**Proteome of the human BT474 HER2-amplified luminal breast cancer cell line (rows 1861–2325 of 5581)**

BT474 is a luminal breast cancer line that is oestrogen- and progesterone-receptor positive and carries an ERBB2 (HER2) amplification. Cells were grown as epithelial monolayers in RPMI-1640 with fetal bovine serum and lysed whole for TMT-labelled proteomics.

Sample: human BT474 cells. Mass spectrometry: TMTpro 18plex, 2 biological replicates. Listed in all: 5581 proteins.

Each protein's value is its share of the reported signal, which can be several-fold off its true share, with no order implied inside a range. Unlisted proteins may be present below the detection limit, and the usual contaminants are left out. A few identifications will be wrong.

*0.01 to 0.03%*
gene	protein_id	description
AAAS	Q9NRG9	Aladin
AARSD1	Q9BTE6	Alanyl-tRNA editing protein Aarsd1
AASDHPPT	Q9NRN7	L-aminoadipate-semialdehyde dehydrogenase-phosphopantetheinyl transferase
AATF	Q9NY61	Protein AATF
ABCF3	Q9NUQ8	ATP-binding cassette sub-family F member 3
ACAA2	P42765	3-ketoacyl-CoA thiolase, mitochondrial
ACBD3	Q9H3P7	Golgi resident protein GCP60
ACOT8	O14734	Acyl-coenzyme A thioesterase 8
ACSL4	O60488	Long-chain-fatty-acid--CoA ligase 4
ACTA1	P68133	Actin, alpha skeletal muscle
ADSL	P30566	Adenylosuccinate lyase
AFTPH	Q6ULP2	Aftiphilin
AGPS	O00116	Alkyldihydroxyacetonephosphate synthase, peroxisomal
ALDH16A1	Q8IZ83	Aldehyde dehydrogenase family 16 member A1
ALDH1B1	P30837	Aldehyde dehydrogenase X, mitochondrial
ALG1	Q9BT22	Chitobiosyldiphosphodolichol beta-mannosyltransferase
ANAPC4	Q9UJX5	Anaphase-promoting complex subunit 4
ANAPC5	Q9UJX4	Anaphase-promoting complex subunit 5
ANAPC7	Q9UJX3	Anaphase-promoting complex subunit 7
ANKMY2	Q8IV38	Ankyrin repeat and MYND domain-containing protein 2
AP1M1	Q9BXS5	AP-1 complex subunit mu-1
AP1S1	P61966	AP-1 complex subunit sigma-1A
APOOL	Q6UXV4	MICOS complex subunit MIC27
ARF5	P84085	ADP-ribosylation factor 5
ARHGAP1	Q07960	Rho GTPase-activating protein 1
ARHGAP10	A1A4S6	Rho GTPase-activating protein 10
ARHGAP12	Q8IWW6	Rho GTPase-activating protein 12
ARHGAP5	Q13017	Rho GTPase-activating protein 5
ARHGEF2	Q92974	Rho guanine nucleotide exchange factor 2
ARHGEF7	Q14155	Rho guanine nucleotide exchange factor 7
ARID1A	O14497	AT-rich interactive domain-containing protein 1A
ARL1	P40616	ADP-ribosylation factor-like protein 1
ARL3	P36405	ADP-ribosylation factor-like protein 3
ARMC1	Q9NVT9	Armadillo repeat-containing protein 1
ASMTL	O95671	Probable bifunctional dTTP/UTP pyrophosphatase/methyltransferase protein
ASS1	P00966	Argininosuccinate synthase
ATG4A	Q8WYN0	Cysteine protease ATG4A
ATG7	O95352	Ubiquitin-like modifier-activating enzyme ATG7
ATP1B1	P05026	Sodium/potassium-transporting ATPase subunit beta-1
ATP5MF	P56134	ATP synthase F(0) complex subunit f, mitochondrial
ATP6V0D1	P61421	V-type proton ATPase subunit d 1
ATXN2L	Q8WWM7	Ataxin-2-like protein
AUH	Q13825	Methylglutaconyl-CoA hydratase, mitochondrial
AUP1	Q9Y679	Lipid droplet-regulating VLDL assembly factor AUP1
BCAS2	O75934	Pre-mRNA-splicing factor SPF27
BCCIP	Q9P287	BRCA2 and CDKN1A-interacting protein
BCKDHB	P21953	2-oxoisovalerate dehydrogenase subunit beta, mitochondrial
BID	P55957	BH3-interacting domain death agonist
BPTF	Q12830	Nucleosome-remodeling factor subunit BPTF
BRD1	O95696	Bromodomain-containing protein 1
BTF3L4	Q96K17	Transcription factor BTF3 homolog 4
BYSL	Q13895	Bystin
C2CD2	Q9Y426	C2 domain-containing protein 2
C8orf82	Q6P1X6	UPF0598 protein C8orf82
CAST	P20810	Calpastatin
CCDC22	O60826	Coiled-coil domain-containing protein 22
CD9	P21926	CD9 antigen
CDC23	Q9UJX2	Cell division cycle protein 23 homolog
CDC27	P30260	Cell division cycle protein 27 homolog
CDC37	Q16543	Hsp90 co-chaperone Cdc37
CDK13	Q14004	Cyclin-dependent kinase 13
CDYL	Q9Y232	Chromodomain Y-like protein
CHD1L	Q86WJ1	Chromodomain-helicase-DNA-binding protein 1-like
CHD8	Q9HCK8	Chromodomain-helicase-DNA-binding protein 8
CHMP2B	Q9UQN3	Charged multivesicular body protein 2b
CHP1	Q99653	Calcineurin B homologous protein 1
CHTF18	Q8WVB6	Chromosome transmission fidelity protein 18 homolog
CHUK	O15111	Inhibitor of nuclear factor kappa-B kinase subunit alpha
CIAO1	O76071	Probable cytosolic iron-sulfur protein assembly protein CIAO1
CIAPIN1	Q6FI81	Anamorsin
CLPB	Q9H078	Mitochondrial disaggregase
COBL	O75128	Protein cordon-bleu
COG5	Q9UP83	Conserved oligomeric Golgi complex subunit 5
COMMD5	Q9GZQ3	COMM domain-containing protein 5
COPS8	Q99627	COP9 signalosome complex subunit 8
COQ9	O75208	Ubiquinone biosynthesis protein COQ9, mitochondrial
CORO7	P57737	Coronin-7
COX4I1	P13073	Cytochrome c oxidase subunit 4 isoform 1, mitochondrial
CRK	P46108	Adapter molecule crk
CRKL	P46109	Crk-like protein
CROT	Q9UKG9	Peroxisomal carnitine O-octanoyltransferase
CSNK2A2	P19784	Casein kinase II subunit alpha'
CSRP1	P21291	Cysteine and glycine-rich protein 1
CTDSPL2	Q05D32	CTD small phosphatase-like protein 2
CTPS1	P17812	CTP synthase 1
CTR9	Q6PD62	RNA polymerase-associated protein CTR9 homolog
CWC22	Q9HCG8	Pre-mRNA-splicing factor CWC22 homolog
CYC1	P08574	Cytochrome c1, heme protein, mitochondrial
DCK	P27707	Deoxycytidine kinase
DCTN4	Q9UJW0	Dynactin subunit 4
DDX51	Q8N8A6	ATP-dependent RNA helicase DDX51
DGLUCY	Q7Z3D6	D-glutamate cyclase, mitochondrial
DHPS	P49366	Deoxyhypusine synthase
DHRS1	Q96LJ7	Dehydrogenase/reductase SDR family member 1
DHX38	Q92620	Pre-mRNA-splicing factor ATP-dependent RNA helicase PRP16
DIABLO	Q9NR28	Diablo IAP-binding mitochondrial protein
DIMT1	Q9UNQ2	Dimethyladenosine transferase
DLGAP4	Q9Y2H0	Disks large-associated protein 4
DNAAF10	Q96MX6	Dynein axonemal assembly factor 10
DNAJC19	Q96DA6	Mitochondrial import inner membrane translocase subunit TIM14
DNAJC2	Q99543	DnaJ homolog subfamily C member 2
DNMBP	Q6XZF7	Dynamin-binding protein
DOCK7	Q96N67	Dedicator of cytokinesis protein 7
DPM1	O60762	Dolichol-phosphate mannosyltransferase subunit 1
DPY19L1	Q2PZI1	Protein C-mannosyl-transferase DPY19L1
DYNC1I2	Q13409	Cytoplasmic dynein 1 intermediate chain 2
ECI1	P42126	Enoyl-CoA delta isomerase 1, mitochondrial
EIF2B3	Q9NR50	Translation initiation factor eIF2B subunit gamma
EIF2B4	Q9UI10	Translation initiation factor eIF2B subunit delta
EIF2B5	Q13144	Translation initiation factor eIF2B subunit epsilon
EIF6	P56537	Eukaryotic translation initiation factor 6
ELOC	Q15369	Elongin-C
ELP2	Q6IA86	Elongator complex protein 2
EML4	Q9HC35	Echinoderm microtubule-associated protein-like 4
ENAH	Q8N8S7	Protein enabled homolog
EPS8L2	Q9H6S3	Epidermal growth factor receptor kinase substrate 8-like protein 2
ERAL1	O75616	GTPase Era, mitochondrial
ERBIN	Q96RT1	Erbin
ERG28	Q9UKR5	Ergosterol biosynthetic protein 28 homolog
ERLEC1	Q96DZ1	Endoplasmic reticulum lectin 1
ERLIN2	O94905	Erlin-2
EVPL	Q92817	Envoplakin
EXOC3	O60645	Exocyst complex component 3
EXOC6B	Q9Y2D4	Exocyst complex component 6B
EXOSC2	Q13868	Exosome complex component RRP4
F11R	Q9Y624	Junctional adhesion molecule A
FAM114A1	Q8IWE2	Protein NOXP20
FAM98A	Q8NCA5	Protein FAM98A
FANCD2	Q9BXW9	Fanconi anemia group D2 protein
FASTKD2	Q9NYY8	FAST kinase domain-containing protein 2, mitochondrial
FBXL20	Q96IG2	F-box/LRR-repeat protein 20
FHIP2A	Q5W0V3	FHF complex subunit HOOK interacting protein 2A
FIBP	O43427	Acidic fibroblast growth factor intracellular-binding protein
FKBP8	Q14318	Peptidyl-prolyl cis-trans isomerase FKBP8
FNBP1L	Q5T0N5	Formin-binding protein 1-like
FNBP4	Q8N3X1	Formin-binding protein 4
FUBP3	Q96I24	Far upstream element-binding protein 3
FYCO1	Q9BQS8	FYVE and coiled-coil domain-containing protein 1
GATB	O75879	Glutamyl-tRNA(Gln) amidotransferase subunit B, mitochondrial
GBE1	Q04446	1,4-alpha-glucan-branching enzyme
GCC1	Q96CN9	GRIP and coiled-coil domain-containing protein 1
GCLC	P48506	Glutamate--cysteine ligase catalytic subunit
GID8	Q9NWU2	Glucose-induced degradation protein 8 homolog
GLE1	Q53GS7	mRNA export factor GLE1
GNPDA1	P46926	Glucosamine-6-phosphate deaminase 1
GNPNAT1	Q96EK6	Glucosamine 6-phosphate N-acetyltransferase
GSK3B	P49841	Glycogen synthase kinase-3 beta
GUSB	P08236	Beta-glucuronidase
GYG1	P46976	Glycogenin-1
H2AC21	Q8IUE6	Histone H2A type 2-B
H2AX	P16104	Histone H2AX
HARS1	P12081	Histidine--tRNA ligase, cytoplasmic
HARS2	P49590	Histidine--tRNA ligase, mitochondrial
HDHD2	Q9H0R4	Haloacid dehalogenase-like hydrolase domain-containing protein 2
HEATR5A	Q86XA9	HEAT repeat-containing protein 5A
HEBP2	Q9Y5Z4	Heme-binding protein 2
HECTD4	Q9Y4D8	Probable E3 ubiquitin-protein ligase HECTD4
HELLS	Q9NRZ9	Lymphoid-specific helicase
HINT1	P49773	Adenosine 5'-monophosphoramidase HINT1
HMGB2	P26583	High mobility group protein B2
HMGB3	O15347	High mobility group protein B3
HNRNPLL	Q8WVV9	Heterogeneous nuclear ribonucleoprotein L-like
HSF1	Q00613	Heat shock factor protein 1
HSPA13	P48723	Heat shock 70 kDa protein 13
HSPA4L	O95757	Heat shock 70 kDa protein 4L
HTATSF1	O43719	17S U2 SnRNP complex component HTATSF1
IDH3G	P51553	Isocitrate dehydrogenase [NAD] subunit gamma, mitochondrial
IFT27	Q9BW83	Intraflagellar transport protein 27 homolog
ILK	Q13418	Scaffold protein ILK
INTS4	Q96HW7	Integrator complex subunit 4
INTS6	Q9UL03	Integrator complex subunit 6
INTS9	Q9NV88	Integrator complex subunit 9
IPO11	Q9UI26	Importin-11
IPO8	O15397	Importin-8
IRGQ	Q8WZA9	Immunity-related GTPase family Q protein
ITPRID2	P28290	Protein ITPRID2
JPT2	Q9H910	Jupiter microtubule associated homolog 2
KIFAP3	Q92845	Kinesin-associated protein 3
KPNA4	O00629	Importin subunit alpha-3
LARP4B	Q92615	La-related protein 4B
LARP7	Q4G0J3	La-related protein 7
LARS2	Q15031	Leucine--tRNA ligase, mitochondrial
LGALS8	O00214	Galectin-8
LIPA	P38571	Lysosomal acid lipase/cholesteryl ester hydrolase
LPP	Q93052	Lipoma-preferred partner
LRRC1	Q9BTT6	Leucine-rich repeat-containing protein 1
LYPLA2	O95372	Acyl-protein thioesterase 2
MAIP1	Q8WWC4	m-AAA protease-interacting protein 1, mitochondrial
MAP2K4	P45985	Dual specificity mitogen-activated protein kinase kinase 4
MAPK1	P28482	Mitogen-activated protein kinase 1
MAPRE1	Q15691	Microtubule-associated protein RP/EB family member 1
MAT2B	Q9NZL9	Methionine adenosyltransferase 2 subunit beta
MCTS1	Q9ULC4	Malignant T-cell-amplified sequence 1
MED16	Q9Y2X0	Mediator of RNA polymerase II transcription subunit 16
MED17	Q9NVC6	Mediator of RNA polymerase II transcription subunit 17
MEPCE	Q7L2J0	7SK snRNA methylphosphate capping enzyme
MESD	Q14696	LRP chaperone MESD
MGA	Q8IWI9	MAX gene-associated protein
MGME1	Q9BQP7	Mitochondrial genome maintenance exonuclease 1
MMTAG2	Q9BU76	Multiple myeloma tumor-associated protein 2
MOV10	Q9HCE1	Helicase MOV-10
MPDU1	O75352	Mannose-P-dolichol utilization defect 1 protein
MPP7	Q5T2T1	MAGUK p55 subfamily member 7
MPRIP	Q6WCQ1	Myosin phosphatase Rho-interacting protein
MRI1	Q9BV20	Methylthioribose-1-phosphate isomerase
MRM1	Q6IN84	rRNA methyltransferase 1, mitochondrial
MROH1	Q8NDA8	Maestro heat-like repeat-containing protein family member 1
MRPL2	Q5T653	Large ribosomal subunit protein uL2m
MRPL20	Q9BYC9	Large ribosomal subunit protein bL20m
MRPL28	Q13084	Large ribosomal subunit protein bL28m
MRPL38	Q96DV4	Large ribosomal subunit protein mL38
MRPL4	Q9BYD3	Large ribosomal subunit protein uL4m
MRPL48	Q96GC5	Large ribosomal subunit protein mL48
MRPS15	P82914	Small ribosomal subunit protein uS15m
MRPS33	Q9Y291	Small ribosomal subunit protein mS33
MTHFD1L	Q6UB35	Monofunctional C1-tetrahydrofolate synthase, mitochondrial
MYCBP2	O75592	E3 ubiquitin-protein ligase MYCBP2
MYL12B	O14950	Myosin regulatory light chain 12B
MYO1E	Q12965	Unconventional myosin-Ie
N4BP1	O75113	NEDD4-binding protein 1
NAGLU	P54802	Alpha-N-acetylglucosaminidase
NAP1L4	Q99733	Nucleosome assembly protein 1-like 4
NBEAL2	Q6ZNJ1	Neurobeachin-like protein 2
NCAPG2	Q86XI2	Condensin-2 complex subunit G2
NCDN	Q9UBB6	Neurochondrin
NCOA5	Q9HCD5	Nuclear receptor coactivator 5
NCOR2	Q9Y618	Nuclear receptor corepressor 2
NDUFAF1	Q9Y375	Complex I intermediate-associated protein 30, mitochondrial
NDUFAF4	Q9P032	NADH dehydrogenase [ubiquinone] 1 alpha subcomplex assembly factor 4
NDUFS3	O75489	NADH dehydrogenase [ubiquinone] iron-sulfur protein 3, mitochondrial
NECAP1	Q8NC96	Adaptin ear-binding coat-associated protein 1
NEK7	Q8TDX7	Serine/threonine-protein kinase Nek7
NFKB1	P19838	Nuclear factor NF-kappa-B p105 subunit
NHSL3	Q9P206	NHS-like protein 3
NMT1	P30419	Glycylpeptide N-tetradecanoyltransferase 1
NOL3	O60936	Nucleolar protein 3
NOM1	Q5C9Z4	Nucleolar MIF4G domain-containing protein 1
NOSIP	Q9Y314	Nitric oxide synthase-interacting protein
NRBP1	Q9UHY1	Nuclear receptor-binding protein
NRDE2	Q9H7Z3	Nuclear exosome regulator NRDE2
NSUN5	Q96P11	28S rRNA (cytosine-C(5))-methyltransferase
NT5DC1	Q5TFE4	5'-nucleotidase domain-containing protein 1
NTMT1	Q9BV86	N-terminal Xaa-Pro-Lys N-methyltransferase 1
NUB1	Q9Y5A7	NEDD8 ultimate buster 1
NUDCD3	Q8IVD9	NudC domain-containing protein 3
NUDT1	P36639	Oxidized purine nucleoside triphosphate hydrolase
NUDT5	Q9UKK9	ADP-sugar pyrophosphatase
NUDT8	Q8WV74	Mitochondrial coenzyme A diphosphatase NUDT8
OSBPL9	Q96SU4	Oxysterol-binding protein-related protein 9
OSTF1	Q92882	Osteoclast-stimulating factor 1
OXSM	Q9NWU1	3-oxoacyl-[acyl-carrier-protein] synthase, mitochondrial
OXSR1	O95747	Serine/threonine-protein kinase OSR1
PAK1IP1	Q9NWT1	p21-activated protein kinase-interacting protein 1
PAK4	O96013	Serine/threonine-protein kinase PAK 4
PARP4	Q9UKK3	Protein mono-ADP-ribosyltransferase PARP4
PCM1	Q15154	Pericentriolar material 1 protein
PDCD10	Q9BUL8	Programmed cell death protein 10
PDCL3	Q9H2J4	Phosducin-like protein 3
PDHX	O00330	Pyruvate dehydrogenase protein X component, mitochondrial
PEPD	P12955	Xaa-Pro dipeptidase
PFDN5	Q99471	Prefoldin subunit 5
PFDN6	O15212	Prefoldin subunit 6
PGLS	O95336	6-phosphogluconolactonase
PGM2	Q96G03	Phosphopentomutase
PHC2	Q8IXK0	Polyhomeotic-like protein 2
PIGS	Q96S52	GPI-anchor transamidase component PIGS
PIP4K2A	P48426	Phosphatidylinositol 5-phosphate 4-kinase type-2 alpha
PITPNA	Q00169	Phosphatidylinositol transfer protein alpha isoform
PITPNB	P48739	Phosphatidylinositol transfer protein beta isoform
PKN1	Q16512	Serine/threonine-protein kinase N1
PKN2	Q16513	Serine/threonine-protein kinase N2
PKP3	Q9Y446	Plakophilin-3
PLOD1	Q02809	Procollagen-lysine,2-oxoglutarate 5-dioxygenase 1
PLOD3	O60568	Multifunctional procollagen lysine hydroxylase and glycosyltransferase LH3
PLPBP	O94903	Pyridoxal phosphate homeostasis protein
PLRG1	O43660	Pleiotropic regulator 1
PLS1	Q14651	Plastin-1
PML	P29590	Protein PML
PMS2	P54278	Mismatch repair endonuclease PMS2
PNO1	Q9NRX1	RNA-binding protein PNO1
POLDIP2	Q9Y2S7	Polymerase delta-interacting protein 2
POLR1B	Q9H9Y6	DNA-directed RNA polymerase I subunit RPA2
POLR3A	O14802	DNA-directed RNA polymerase III subunit RPC1
PPAT	Q06203	Amidophosphoribosyltransferase
PPFIA1	Q13136	Liprin-alpha-1
PPFIBP1	Q86W92	Liprin-beta-1
PPP1R10	Q96QC0	Serine/threonine-protein phosphatase 1 regulatory subunit 10
PPP1R13L	Q8WUF5	RelA-associated inhibitor
PPP1R14B	Q96C90	Protein phosphatase 1 regulatory subunit 14B
PPP2R1B	P30154	Serine/threonine-protein phosphatase 2A 65 kDa regulatory subunit A beta isoform
PPP2R5E	Q16537	Serine/threonine-protein phosphatase 2A 56 kDa regulatory subunit epsilon isoform
PPP4R1	Q8TF05	Serine/threonine-protein phosphatase 4 regulatory subunit 1
PPP4R2	Q9NY27	Serine/threonine-protein phosphatase 4 regulatory subunit 2
PPP6R2	O75170	Serine/threonine-protein phosphatase 6 regulatory subunit 2
PPT1	P50897	Palmitoyl-protein thioesterase 1
PRIM1	P49642	DNA primase small subunit
PSMA3	P25788	Proteasome subunit alpha type-3
PSMA5	P28066	Proteasome subunit alpha type-5
PSMB4	P28070	Proteasome subunit beta type-4
PSMB6	P28072	Proteasome subunit beta type-6
PSMD10	O75832	26S proteasome non-ATPase regulatory subunit 10
PSMF1	Q92530	Proteasome inhibitor PI31 subunit
PSMG2	Q969U7	Proteasome assembly chaperone 2
PSPC1	Q8WXF1	Paraspeckle component 1
PTMA	P06454	Prothymosin alpha
PURA	Q00577	Transcriptional activator protein Pur-alpha
QKI	Q96PU8	KH domain-containing RNA-binding protein QKI
QRICH1	Q2TAL8	Transcriptional regulator QRICH1
RAB11FIP1	Q6WKZ4	Rab11 family-interacting protein 1
RAB1A	P62820	Ras-related protein Rab-1A
RAB22A	Q9UL26	Ras-related protein Rab-22A
RAB5A	P20339	Ras-related protein Rab-5A
RABL6	Q3YEC7	Rab-like protein 6
RALGAPA1	Q6GYQ0	Ral GTPase-activating protein subunit alpha-1
RALGAPB	Q86X10	Ral GTPase-activating protein subunit beta
RALY	Q9UKM9	RNA-binding protein Raly
RBM17	Q96I25	Splicing factor 45
RCC1	P18754	Regulator of chromosome condensation
RCN1	Q15293	Reticulocalbin-1
REEP5	Q00765	Receptor expression-enhancing protein 5
RELA	Q04206	Transcription factor p65
RELCH	Q9P260	RAB11-binding protein RELCH
REPIN1	Q9BWE0	DNA-binding protein REPIN1
RER1	O15258	Protein RER1
RETSAT	Q6NUM9	All-trans-retinol 13,14-reductase
RFC3	P40938	Replication factor C subunit 3
RIC8A	Q9NPQ8	Chaperone Ric-8A
RINT1	Q6NUQ1	RAD50-interacting protein 1
RIOX2	Q8IUF8	Ribosomal oxygenase 2
RMND1	Q9NWS8	Required for meiotic nuclear division protein 1 homolog
RNF20	Q5VTR2	E3 ubiquitin-protein ligase BRE1A
RNF214	Q8ND24	RING finger protein 214
RNGTT	O60942	mRNA-capping enzyme
RPL26	P61254	Large ribosomal subunit protein uL24
RPL27	P61353	Large ribosomal subunit protein eL27
RPL34	P49207	Large ribosomal subunit protein eL34
RPL35A	P18077	Large ribosomal subunit protein eL33
RPL36	Q9Y3U8	Large ribosomal subunit protein eL36
RPL37	P61927	Large ribosomal subunit protein eL37
RPRD1A	Q96P16	Regulation of nuclear pre-mRNA domain-containing protein 1A
RPS6KA5	O75582	Ribosomal protein S6 kinase alpha-5
RRS1	Q15050	Ribosome biogenesis regulatory protein homolog
RSU1	Q15404	Ras suppressor protein 1
RUFY2	Q8WXA3	RUN and FYVE domain-containing protein 2
RXRA	P19793	Retinoic acid receptor RXR-alpha
SAMD4B	Q5PRF9	Protein Smaug homolog 2
SAP18	O00422	Histone deacetylase complex subunit SAP18
SCCPDH	Q8NBX0	Saccharopine dehydrogenase-like oxidoreductase
SDF4	Q9BRK5	45 kDa calcium-binding protein
SDHAF2	Q9NX18	Succinate dehydrogenase assembly factor 2, mitochondrial
SDR16C5	Q8N3Y7	Epidermal retinol dehydrogenase 2
SEC23IP	Q9Y6Y8	SEC23-interacting protein
SEC24B	O95487	Protein transport protein Sec24B
SEL1L	Q9UBV2	Protein sel-1 homolog 1
SEPHS1	P49903	Selenide, water dikinase 1
SEPTIN11	Q9NVA2	Septin-11
SF3A2	Q15428	Splicing factor 3A subunit 2
SGSM3	Q96HU1	Small G protein signaling modulator 3
SHANK2	Q9UPX8	SH3 and multiple ankyrin repeat domains protein 2
SHOC2	Q9UQ13	Leucine-rich repeat protein SHOC-2
SIRT2	Q8IXJ6	NAD-dependent protein deacetylase sirtuin-2
SLC25A19	Q9HC21	Mitochondrial thiamine pyrophosphate carrier
SLC4A1AP	Q9BWU0	Kanadaptin
SMARCA4	P51532	SWI/SNF-related matrix-associated actin-dependent regulator of chromatin subfamily A member 4
SMARCAD1	Q9H4L7	SWI/SNF-related matrix-associated actin-dependent regulator of chromatin subfamily A containing DEAD/H box 1
SMARCE1	Q969G3	SWI/SNF-related matrix-associated actin-dependent regulator of chromatin subfamily E member 1
SMC6	Q96SB8	Structural maintenance of chromosomes protein 6
SMG1	Q96Q15	Serine/threonine-protein kinase SMG1
SNRPD2	P62316	Small nuclear ribonucleoprotein Sm D2
SNRPD3	P62318	Small nuclear ribonucleoprotein Sm D3
SNRPE	P62304	Small nuclear ribonucleoprotein E
SNU13	P55769	NHP2-like protein 1
SNX14	Q9Y5W7	Sorting nexin-14
SNX2	O60749	Sorting nexin-2
SOD2	P04179	Superoxide dismutase [Mn], mitochondrial
SPTLC2	O15270	Serine palmitoyltransferase 2
SRI	P30626	Sorcin
SRM	P19623	Spermidine synthase
SRRM1	Q8IYB3	Serine/arginine repetitive matrix protein 1
SRSF11	Q05519	Serine/arginine-rich splicing factor 11
SRSF3	P84103	Serine/arginine-rich splicing factor 3
STAG1	Q8WVM7	Cohesin subunit SA-1
STAP2	Q9UGK3	Signal-transducing adaptor protein 2
STMN1	P16949	Stathmin
STRIP1	Q5VSL9	Striatin-interacting protein 1
STUB1	Q9UNE7	E3 ubiquitin-protein ligase CHIP
STX7	O15400	Syntaxin-7
SUN1	O94901	SUN domain-containing protein 1
SYNE1	Q8NF91	Nesprin-1
TATDN1	Q6P1N9	Deoxyribonuclease TATDN1
TBC1D13	Q9NVG8	TBC1 domain family member 13
TBC1D23	Q9NUY8	TBC1 domain family member 23
TBC1D4	O60343	TBC1 domain family member 4
TC2N	Q8N9U0	Tandem C2 domains nuclear protein
TECR	Q9NZ01	Very-long-chain enoyl-CoA reductase
TEFM	Q96QE5	Transcription elongation factor, mitochondrial
TFAP2A	P05549	Transcription factor AP-2-alpha
TFB1M	Q8WVM0	Dimethyladenosine transferase 1, mitochondrial
THOC5	Q13769	THO complex subunit 5
TIMMDC1	Q9NPL8	Complex I assembly factor TIMMDC1, mitochondrial
TIPRL	O75663	TIP41-like protein
TM9SF2	Q99805	Transmembrane 9 superfamily member 2
TM9SF4	Q92544	Transmembrane 9 superfamily member 4
TMED10	P49755	Transmembrane emp24 domain-containing protein 10
TMED2	Q15363	Transmembrane emp24 domain-containing protein 2
TMED3	Q9Y3Q3	Transmembrane emp24 domain-containing protein 3
TMEM214	Q6NUQ4	Transmembrane protein 214
TMEM245	Q9H330	Transmembrane protein 245
TMX1	Q9H3N1	Thioredoxin-related transmembrane protein 1
TOLLIP	Q9H0E2	Toll-interacting protein
TOM1L2	Q6ZVM7	TOM1-like protein 2
TRA2B	P62995	Transformer-2 protein homolog beta
TRAF2	Q12933	TNF receptor-associated factor 2
TRAPPC6B	Q86SZ2	Trafficking protein particle complex subunit 6B
TRIM24	O15164	Transcription intermediary factor 1-alpha
TRIM47	Q96LD4	E3 ubiquitin-protein ligase TRIM47
TRMT6	Q9UJA5	tRNA (adenine(58)-N(1))-methyltransferase non-catalytic subunit TRM6
TSEN34	Q9BSV6	tRNA-splicing endonuclease subunit Sen34
TSFM	P43897	Elongation factor Ts, mitochondrial
TSN	Q15631	Translin
TSR1	Q2NL82	Pre-rRNA-processing protein TSR1 homolog
TTC1	Q99614	Tetratricopeptide repeat protein 1
TUBB2A	Q13885	Tubulin beta-2A chain
TYW1	Q9NV66	S-adenosyl-L-methionine-dependent tRNA 4-demethylwyosine synthase TYW1
U2AF1	Q01081	Splicing factor U2AF 35 kDa subunit
UBE2H	P62256	Ubiquitin-conjugating enzyme E2 H
UBE4B	O95155	Ubiquitin conjugation factor E4 B
UFC1	Q9Y3C8	Ubiquitin-fold modifier-conjugating enzyme 1
UNC119B	A6NIH7	Protein unc-119 homolog B
UQCC1	Q9NVA1	Ubiquinol-cytochrome c reductase complex assembly factor 1
USP34	Q70CQ2	Ubiquitin carboxyl-terminal hydrolase 34
USP39	Q53GS9	Ubiquitin carboxyl-terminal hydrolase 39
UTP25	Q68CQ4	U3 small nucleolar RNA-associated protein 25 homolog
UTP6	Q9NYH9	U3 small nucleolar RNA-associated protein 6 homolog
VASP	P50552	Vasodilator-stimulated phosphoprotein
VAV2	P52735	Guanine nucleotide exchange factor VAV2
VCPIP1	Q96JH7	Deubiquitinating protein VCPIP1
VPS11	Q9H270	Vacuolar protein sorting-associated protein 11 homolog
VPS13A	Q96RL7	Intermembrane lipid transfer protein VPS13A
VPS16	Q9H269	Vacuolar protein sorting-associated protein 16 homolog
VPS26A	O75436	Vacuolar protein sorting-associated protein 26A
VPS33A	Q96AX1	Vacuolar protein sorting-associated protein 33A
VPS52	Q8N1B4	Vacuolar protein sorting-associated protein 52 homolog
WAPL	Q7Z5K2	Wings apart-like protein homolog
WASH2P	Q6VEQ5	WAS protein family homolog 2
WASHC2A	Q641Q2	WASH complex subunit 2A
WASHC4	Q2M389	WASH complex subunit 4
WDR24	Q96S15	GATOR2 complex protein WDR24
WDR33	Q9C0J8	pre-mRNA 3' end processing protein WDR33
WDR43	Q15061	WD repeat-containing protein 43
WDR5	P61964	WD repeat-containing protein 5
WDR6	Q9NNW5	tRNA (34-2'-O)-methyltransferase regulator WDR6
WIPI2	Q9Y4P8	WD repeat domain phosphoinositide-interacting protein 2
XPNPEP3	Q9NQH7	Xaa-Pro aminopeptidase 3
XRCC1	P18887	DNA repair protein XRCC1
YAP1	P46937	Transcriptional coactivator YAP1
YARS2	Q9Y2Z4	Tyrosine--tRNA ligase, mitochondrial
YIPF3	Q9GZM5	Protein YIPF3
YKT6	O15498	Synaptobrevin homolog YKT6
ZC3H14	Q6PJT7	Zinc finger CCCH domain-containing protein 14
ZFPL1	O95159	Zinc finger protein-like 1
ZMYND8	Q9ULU4	MYND-type zinc finger-containing chromatin reader ZMYND8
ZNF326	Q5BKZ1	DBIRD complex subunit ZNF326
ZNF512B	Q96KM6	Zinc finger protein 512B
ZZEF1	O43149	Zinc finger ZZ-type and EF-hand domain-containing protein 1